PP_1481 – Betaine aldehyde dehydrogenase, putative in Pseudomonas putida

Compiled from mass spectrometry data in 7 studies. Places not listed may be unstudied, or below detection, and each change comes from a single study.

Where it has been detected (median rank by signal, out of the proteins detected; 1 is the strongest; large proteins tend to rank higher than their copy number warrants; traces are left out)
cultured cells: rank 490 of 1800 (7 studies, 400 to 1100)

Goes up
fleQ deletion vs parent strain — engineered Pseudomonas putida KT2440 strain 2162 cells — 1.6× (n=4)
acetate vs glucose as carbon source — Pseudomonas putida KT2440 wild-type strain cultures — 4.4× (n=3)

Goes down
acetate-evolved clone vs parental strain, both grown in 100 mM acetate — genome-reduced Pseudomonas putida KT2440 SEM1.4 cells grown on acetate minimal medium — 2× (n=4)
gacA E197K and fabB L77P double mutant vs parental strain, both grown in 100 mM acetate — genome-reduced Pseudomonas putida KT2440 SEM1.4 cells grown on acetate minimal medium — 1.6× (n=4)